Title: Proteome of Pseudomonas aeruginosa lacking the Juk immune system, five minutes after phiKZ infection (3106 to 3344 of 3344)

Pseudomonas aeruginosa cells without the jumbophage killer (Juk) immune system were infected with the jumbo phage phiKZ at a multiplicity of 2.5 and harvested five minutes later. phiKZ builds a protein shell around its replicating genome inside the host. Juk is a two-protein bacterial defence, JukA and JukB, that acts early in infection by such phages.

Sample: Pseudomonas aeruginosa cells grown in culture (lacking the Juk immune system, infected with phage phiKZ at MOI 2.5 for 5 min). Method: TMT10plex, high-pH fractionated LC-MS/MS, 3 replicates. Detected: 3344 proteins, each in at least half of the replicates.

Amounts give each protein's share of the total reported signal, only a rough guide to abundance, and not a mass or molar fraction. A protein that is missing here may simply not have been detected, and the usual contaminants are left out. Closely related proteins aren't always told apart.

PA3346 (Probable two-component response regulator): 3.2 ppm; mdcD (Malonate decarboxylase beta subunit): 3.2 ppm, detected in 2 of 3; PA4219 (Uncharacterized protein PA4219): 3.2 ppm, detected in 2 of 3; bfmS (Histidine kinase): 3.2 ppm, detected in 2 of 3; PA4716 (PhzF family phenazine biosynthesis protein): 3.2 ppm; PA2523 (Probable two-component response regulator): 3.2 ppm, detected in 2 of 3; PA2565 (DUF1641 domain-containing protein): 3.2 ppm; ampDh3 (N-acetylmuramoyl-L-alanine amidase): 3.2 ppm, detected in 2 of 3; PA4380 (Histidine kinase): 3.2 ppm, detected in 2 of 3; PA5029 (Probable transcriptional regulator): 3.1 ppm; PA1995 (MmcQ/YjbR family DNA-binding protein): 3.1 ppm, detected in 2 of 3; ogt (Methylated-DNA--protein-cysteine methyltransferase): 3.1 ppm, detected in 2 of 3.
PA1039 (UPF0225 protein PA1039): 3.1 ppm, detected in 2 of 3; PA0333 (Epimerase domain-containing protein): 3.1 ppm, detected in 2 of 3; recX (Regulatory protein RecX): 3.1 ppm; PA2921 (Probable transcriptional regulator): 3.1 ppm, detected in 2 of 3; PA1438 (Sensor protein): 3 ppm, detected in 2 of 3; PA4062 (DUF3140 domain-containing protein): 3 ppm; PA3535 (Probable serine protease): 3 ppm, detected in 2 of 3; PA3995 (Probable transcriptional regulator): 3 ppm; PA4030 (Zinc-dependent peptidase): 3 ppm, detected in 2 of 3; PA0061 (Lipoprotein): 3 ppm, detected in 2 of 3; PA2699 (Amidohydro_3 domain-containing protein): 3 ppm; PA4987 (Probable transcriptional regulator): 2.9 ppm, detected in 2 of 3.
PA4577 (DksA C4-type domain-containing protein): 2.9 ppm, detected in 2 of 3; PA1196 (Probable transcriptional regulator): 2.9 ppm, detected in 2 of 3; PA5547 (HAD-IB family hydrolase): 2.9 ppm; PA1307 (Glutamine amidotransferase type-2 domain-containing protein): 2.9 ppm, detected in 2 of 3; PA4198 (Probable AMP-binding enzyme): 2.9 ppm, detected in 2 of 3; PA5295 (Bifunctional diguanylate cyclase/phosphodiesterase): 2.9 ppm; nuoK (NADH-quinone oxidoreductase subunit K): 2.9 ppm; PA4452 (STAS domain-containing protein): 2.9 ppm; PA3978 (Sel1 repeat family protein): 2.9 ppm, detected in 2 of 3; PA2280 (FMN_red domain-containing protein): 2.9 ppm; PA2029 (Helix-turn-helix domain-containing protein): 2.9 ppm, detected in 2 of 3; PA3500 (Rieske domain-containing protein): 2.9 ppm, detected in 2 of 3.
PA0267 (Response regulator): 2.8 ppm; PA0268 (Probable transcriptional regulator): 2.8 ppm; PA2383 (Probable transcriptional regulator): 2.8 ppm; PA5299 (AcetylCoA_hyd_C domain-containing protein): 2.8 ppm; PA2127 (PAPS_reduct domain-containing protein): 2.8 ppm; PA4327 (Outer membrane assembly lipoprotein YfiO): 2.8 ppm, detected in 2 of 3; impA (Immunomodulating metalloprotease): 2.8 ppm, detected in 2 of 3; PA2160 (Probable glycosyl hydrolase): 2.8 ppm; PA2855 (DUF3379 domain-containing protein): 2.8 ppm, detected in 2 of 3; PA3024 (Probable carbohydrate kinase): 2.8 ppm, detected in 2 of 3; pcrD (Type III secretory apparatus protein PcrD): 2.7 ppm, detected in 2 of 3; PA1403 (Probable transcriptional regulator): 2.7 ppm, detected in 2 of 3.
PA3845 (Probable transcriptional regulator): 2.7 ppm; folM (Dihydromonapterin reductase, FolM): 2.7 ppm, detected in 2 of 3; PA1836 (Probable transcriptional regulator): 2.6 ppm, detected in 2 of 3; ptrB (Repressor, PtrB): 2.6 ppm, detected in 2 of 3; PA4795 (Peroxiredoxin): 2.6 ppm, detected in 2 of 3; PA4970 (Cytoplasmic protein): 2.6 ppm, detected in 2 of 3; PA1241 (Probable transcriptional regulator): 2.6 ppm, detected in 2 of 3; ada (O6-methylguanine-DNA methyltransferase): 2.6 ppm, detected in 2 of 3; PA1050 (CdaR family transcriptional regulator): 2.6 ppm; PA4683 (Transcriptional regulator): 2.6 ppm, detected in 2 of 3; ampC (Beta-lactamase): 2.6 ppm; PA1402 (O-methyltransferase): 2.6 ppm, detected in 2 of 3.
ureG (Urease accessory protein UreG): 2.6 ppm; PA4802 (CN hydrolase domain-containing protein): 2.5 ppm, detected in 2 of 3; clsA (Cardiolipin synthase A): 2.5 ppm, detected in 2 of 3; codB (Cytosine permease): 2.5 ppm; PA4508 (Probable transcriptional regulator): 2.5 ppm; PA3454 (Probable acyl-CoA thiolase): 2.5 ppm, detected in 2 of 3; PA1853 (Probable transcriptional regulator): 2.5 ppm, detected in 2 of 3; PA2721 (3-dmu-9_3-mt domain-containing protein): 2.5 ppm, detected in 2 of 3; hemD (Uroporphyrinogen-III synthase): 2.5 ppm; wspC (Probable biofilm formation methyltransferase WspC): 2.5 ppm; PA2848 (Probable transcriptional regulator): 2.4 ppm, detected in 2 of 3; PA2682 (Carboxymethylenebutenolidase): 2.4 ppm, detected in 2 of 3.
PA1570 (Probable transcriptional regulator): 2.4 ppm, detected in 2 of 3; PA4871 (DUF2157 domain-containing protein): 2.4 ppm, detected in 2 of 3; Q8SCP6 (PHIKZ266): 2.4 ppm, detected in 2 of 3; PA3071 (DUF58 domain-containing protein): 2.4 ppm; PA3839 (Probable sodium:sulfate symporter): 2.4 ppm, detected in 2 of 3; PA5533 (NADH:ubiquinone oxidoreductase): 2.4 ppm, detected in 2 of 3; PA2167 (DUF3182 family protein): 2.4 ppm, detected in 2 of 3; PA3233 (Cyclic nucleotide-binding protein): 2.4 ppm, detected in 2 of 3; PA4578 (DUF3015 domain-containing protein): 2.4 ppm, detected in 2 of 3; PA2469 (Probable transcriptional regulator): 2.4 ppm; PA2724 (Cyclic nucleotide-binding domain-containing protein): 2.4 ppm, detected in 2 of 3; fosA (Glutathione transferase FosA): 2.4 ppm, detected in 2 of 3.
xerC (Tyrosine recombinase XerC): 2.4 ppm; PA3067 (Probable transcriptional regulator): 2.4 ppm; PA2842 (PABS domain-containing protein): 2.3 ppm, detected in 2 of 3; uppP (Undecaprenyl-diphosphatase): 2.3 ppm; ampR (HTH-type transcriptional activator AmpR): 2.3 ppm, detected in 2 of 3; PA0951 (UPF0761 membrane protein PA0951): 2.3 ppm, detected in 2 of 3; pxpA3 (5-oxoprolinase subunit A 3): 2.3 ppm; atsA (Arylsulfatase): 2.3 ppm; PA1089 (HAD family hydrolase): 2.3 ppm; ohrR (OhrR): 2.3 ppm, detected in 2 of 3; PA3865 (Probable amino acid binding protein): 2.2 ppm, detected in 2 of 3; PA5189 (Probable transcriptional regulator): 2.2 ppm, detected in 2 of 3.
opdP (Glycine-glutamate dipeptide porin OpdP): 2.2 ppm, detected in 2 of 3; PA3669 (DUF4340 domain-containing protein): 2.2 ppm, detected in 2 of 3; xcpP (Type II secretion system protein N): 2.2 ppm, detected in 2 of 3; PA0057 (Lactamase_B domain-containing protein): 2.1 ppm, detected in 2 of 3; PA1489 (FAD/NAD(P)-binding oxidoreductase): 2.1 ppm; nirQ (Denitrification regulatory protein NirQ): 2.1 ppm, detected in 2 of 3; gnuT (Gluconate permease): 2.1 ppm; PA2056 (Probable transcriptional regulator): 2.1 ppm, detected in 2 of 3; PA1067 (Probable transcriptional regulator): 2.1 ppm, detected in 2 of 3; PA3056 (HTH cro/C1-type domain-containing protein): 2.1 ppm, detected in 2 of 3; PA3360 (Probable secretion protein): 2 ppm, detected in 2 of 3; atuB (Putative dehydrogenase involved in catabolism of citronellol): 2 ppm.
Q8SDB7 (PHIKZ045): 2 ppm, detected in 2 of 3; PA3599 (Probable transcriptional regulator): 2 ppm, detected in 2 of 3; PA4887 (Probable major facilitator superfamily (MFS) transporter): 2 ppm; pchR (Regulatory protein PchR): 2 ppm, detected in 2 of 3; PA2558 (Protein MgtC): 2 ppm; Q8SCY7 (Capsid maturation protease): 2 ppm, detected in 2 of 3; PA0217 (Probable transcriptional regulator): 2 ppm; foxR (Anti-sigma factor FoxR): 1.9 ppm, detected in 2 of 3; pscQ (Translocation protein in type III secretion): 1.9 ppm, detected in 2 of 3; PA1730 (Circularly permuted type 2 ATP-grasp protein): 1.9 ppm; PA4165 (Probable transcriptional regulator): 1.9 ppm, detected in 2 of 3; PA2201 (DUF1911 domain-containing protein): 1.9 ppm, detected in 2 of 3.
PA0641 (Probable bacteriophage protein): 1.9 ppm, detected in 2 of 3; PA4436 (Probable transcriptional regulator): 1.9 ppm, detected in 2 of 3; PA1875 (Probable outer membrane protein): 1.9 ppm, detected in 2 of 3; PA1578 (CrtC domain-containing protein): 1.9 ppm; PA0145 (Nucleoside 2-deoxyribosyltransferase): 1.8 ppm, detected in 2 of 3; nmoR (HTH-type transcriptional regulator NmoR): 1.8 ppm, detected in 2 of 3; copR (Two-component response regulator, CopR): 1.8 ppm, detected in 2 of 3; PA4877 (Rho_N domain-containing protein): 1.8 ppm, detected in 2 of 3; PA1397 (Probable two-component response regulator): 1.8 ppm; PA5520 (Tetratricopeptide repeat protein): 1.8 ppm, detected in 2 of 3; PA2430 (HlyD_D23 domain-containing protein): 1.8 ppm; PA1365 (Probable siderophore receptor): 1.8 ppm, detected in 2 of 3.
PA4077 (Probable transcriptional regulator): 1.8 ppm, detected in 2 of 3; hpcC (5-carboxy-2-hydroxymuconate semialdehyde dehydrogenase): 1.8 ppm; PA1128 (Probable transcriptional regulator): 1.8 ppm, detected in 2 of 3; PA0483 (Probable acetyltransferase): 1.8 ppm, detected in 2 of 3; rbsC (Membrane protein component of ABC ribose transporter): 1.8 ppm; PA2218 (Uncharacterized protein PA2218): 1.8 ppm, detected in 2 of 3; PA2033 (FAD-binding FR-type domain-containing protein): 1.8 ppm, detected in 2 of 3; PA1383 (Choice-of-anchor A family protein): 1.7 ppm, detected in 2 of 3; PA0097 (DUF2169 domain-containing protein): 1.7 ppm, detected in 2 of 3; PA2076 (Probable transcriptional regulator): 1.7 ppm; PA2270 (Probable transcriptional regulator): 1.7 ppm, detected in 2 of 3; PA2417 (Probable transcriptional regulator): 1.7 ppm, detected in 2 of 3.
PA1184 (Probable transcriptional regulator): 1.7 ppm; PA0732 (YkuD domain-containing protein): 1.7 ppm; PA3130 (4-hydroxybenzoyl-CoA thioesterase): 1.7 ppm, detected in 2 of 3; PA3283 (UPF0276 protein PA3283): 1.6 ppm, detected in 2 of 3; pruR (Proline utilization regulator): 1.6 ppm, detected in 2 of 3; PA1303 (Signal peptidase I): 1.6 ppm, detected in 2 of 3; PA4347 (Beta-lactamase domain-containing protein): 1.6 ppm, detected in 2 of 3; PA5283 (Probable transcriptional regulator): 1.6 ppm; fpvR (FpvR): 1.6 ppm; catA (Catechol 1,2-dioxygenase): 1.6 ppm, detected in 2 of 3; cbiD (Cobalt-precorrin-5B C(1)-methyltransferase): 1.6 ppm, detected in 2 of 3; PA1224 (Probable NAD(P)H dehydrogenase): 1.5 ppm, detected in 2 of 3.
PA3025 (Probable FAD-dependent glycerol-3-phosphate dehydrogenase): 1.5 ppm, detected in 2 of 3; PA1141 (Probable transcriptional regulator): 1.5 ppm, detected in 2 of 3; hmuV (Hemin import ATP-binding protein HmuV): 1.5 ppm, detected in 2 of 3; tatC (Sec-independent protein translocase protein TatC): 1.5 ppm, detected in 2 of 3; PA3073 (VWFA domain-containing protein): 1.5 ppm, detected in 2 of 3; PA1595 (MFS transporter): 1.4 ppm, detected in 2 of 3; carP (Calcium-regulated beta-propeller protein CarP): 1.4 ppm, detected in 2 of 3; PA1305 (MFS transporter): 1.4 ppm, detected in 2 of 3; PA0380 (Sulfur carrier protein ThiS): 1.4 ppm, detected in 2 of 3; PA3606 (tRNA-uridine aminocarboxypropyltransferase): 1.4 ppm, detected in 2 of 3; PA0270 (Cupin_2 domain-containing protein): 1.4 ppm, detected in 2 of 3; PA4345 (YceI domain-containing protein): 1.4 ppm, detected in 2 of 3.
PA4188 (4-hydroxy-tetrahydrodipicolinate synthase): 1.4 ppm, detected in 2 of 3; PA4048 (TIGR02281 family clan AA aspartic protease): 1.4 ppm, detected in 2 of 3; PA1160 (DUF3145 domain-containing protein): 1.4 ppm; PA3188 (Probable permease of ABC sugar transporter): 1.4 ppm, detected in 2 of 3; tauD (Taurine dioxygenase): 1.4 ppm, detected in 2 of 3; fabH (Beta-ketoacyl-[acyl-carrier-protein] synthase III): 1.3 ppm, detected in 2 of 3; aprF (Alkaline protease secretion protein AprF): 1.3 ppm, detected in 2 of 3; PA1628 (Probable 3-hydroxyacyl-CoA dehydrogenase): 1.3 ppm, detected in 2 of 3; PA2260 (AP endonuclease): 1.3 ppm; PA3035 (Probable glutathione S-transferase): 1.3 ppm; PA4288 (Probable transcriptional regulator): 1.3 ppm, detected in 2 of 3; vgrG2b (Type VI secretion system spike protein VgrG2b): 1.3 ppm, detected in 2 of 3.
PA2067 (Probable hydrolase): 1.3 ppm, detected in 2 of 3; PA0564 (Probable transcriptional regulator): 1.3 ppm, detected in 2 of 3; dhcR (DhcR, transcriptional regulator): 1.3 ppm, detected in 2 of 3; PA4401 (Probable glutathione S-transferase): 1.3 ppm, detected in 2 of 3; PA2918 (Probable short-chain dehydrogenase): 1.2 ppm, detected in 2 of 3; rnfG (Ion-translocating oxidoreductase complex subunit G): 1.2 ppm, detected in 2 of 3; PA1625 (AI-2E family transporter): 1.2 ppm, detected in 2 of 3; bfmR (BfmR): 1.2 ppm, detected in 2 of 3; PA4591 (HlyD_D23 domain-containing protein): 1.2 ppm, detected in 2 of 3; atuE (Putative isohexenylglutaconyl-CoA hydratase): 1.2 ppm, detected in 2 of 3; pqqF (Coenzyme PQQ synthesis protein F): 1.2 ppm, detected in 2 of 3; xcpX (Type II secretion system protein K): 1.2 ppm, detected in 2 of 3.
PA1808 (Probable permease of ABC transporter): 1.2 ppm, detected in 2 of 3; PA5062 (Polyhydroxyalkanoic acid system protein): 1.2 ppm, detected in 2 of 3; PA3321 (Probable transcriptional regulator): 1.2 ppm; cobM (Precorrin-4 C(11)-methyltransferase): 1.2 ppm, detected in 2 of 3; mdcA (Malonate decarboxylase alpha subunit): 1.2 ppm; PA2718 (Probable transcriptional regulator): 1.2 ppm, detected in 2 of 3; PA4651 (Probable pili assembly chaperone): 1.2 ppm, detected in 2 of 3; PA4331 (Probable ferredoxin reductase): 1.1 ppm, detected in 2 of 3; PA5157 (Probable transcriptional regulator): 1.1 ppm, detected in 2 of 3; PA2122 (Fatty acid hydroxylase domain-containing protein): 1.1 ppm, detected in 2 of 3; PA2203 (Probable amino acid permease): 1.1 ppm, detected in 2 of 3; PA0233 (Probable transcriptional regulator): 1.1 ppm, detected in 2 of 3.
pscB (Type III export apparatus protein): 1.1 ppm, detected in 2 of 3; pirA (Ferric enterobactin receptor PirA): 1.1 ppm, detected in 2 of 3; PA3119 (Methyltransf_11 domain-containing protein): 1.1 ppm, detected in 2 of 3; PA4913 (Amino acid binding protein): 1.1 ppm, detected in 2 of 3; PA1328 (Probable transcriptional regulator): 1 ppm, detected in 2 of 3; PA3568 (Uncharacterized protein PA3568): 1 ppm, detected in 2 of 3; PA3018 (Helitron_like_N domain-containing protein): 1 ppm, detected in 2 of 3; PA4330 (Probable enoyl-CoA hydratase/isomerase): 1 ppm, detected in 2 of 3; pqsE (2-aminobenzoylacetyl-CoA thioesterase): 0.96 ppm, detected in 2 of 3; PA0369 (APH domain-containing protein): 0.94 ppm, detected in 2 of 3; Q8SCU0 (PHIKZ222): 0.93 ppm, detected in 2 of 3; PA2066 (DUF218 domain-containing protein): 0.92 ppm, detected in 2 of 3.
phaC2 (Poly(3-hydroxyalkanoic acid) synthase 2): 0.88 ppm, detected in 2 of 3; PA0027 (PpiC domain-containing protein): 0.87 ppm, detected in 2 of 3; PA3508 (Probable transcriptional regulator): 0.86 ppm, detected in 2 of 3; pscD (Type III export protein PscD): 0.85 ppm; PA3241 (PNPLA domain-containing protein): 0.8 ppm, detected in 2 of 3; PA2126 (ParB domain-containing protein): 0.76 ppm, detected in 2 of 3; queG (Epoxyqueuosine reductase): 0.75 ppm, detected in 2 of 3; spuA (Probable glutamine amidotransferase): 0.74 ppm, detected in 2 of 3; PA2524 (Sensor protein): 0.68 ppm, detected in 2 of 3; PA5144 (N-acetyltransferase domain-containing protein): 0.68 ppm, detected in 2 of 3; PA4435 (Probable acyl-CoA dehydrogenase): 0.66 ppm, detected in 2 of 3; PA5122 (DUF4124 domain-containing protein): 0.62 ppm, detected in 2 of 3.
phnX (Phosphonoacetaldehyde hydrolase): 0.61 ppm; PA3343 (GGDEF domain-containing protein): 0.61 ppm, detected in 2 of 3; PA3269 (Probable transcriptional regulator): 0.49 ppm, detected in 2 of 3; phnW (2-aminoethylphosphonate--pyruvate transaminase): 0.48 ppm, detected in 2 of 3; phnN (Ribose 1,5-bisphosphate phosphokinase PhnN): 0.47 ppm, detected in 2 of 3; PA4975 (NAD(P)H quinone oxidoreductase): 0.47 ppm; PA1395 (Lipoprotein): 0.47 ppm, detected in 2 of 3; PA1753 (Usp domain-containing protein): 0.46 ppm, detected in 2 of 3; PA1536 (UPF0167 protein PA1536): 0.39 ppm, detected in 2 of 3; PA4781 (Cyclic di-GMP phosphodiesterase PA4781): 0.39 ppm, detected in 2 of 3; PA0193 (TauD domain-containing protein): 0.37 ppm, detected in 2 of 3.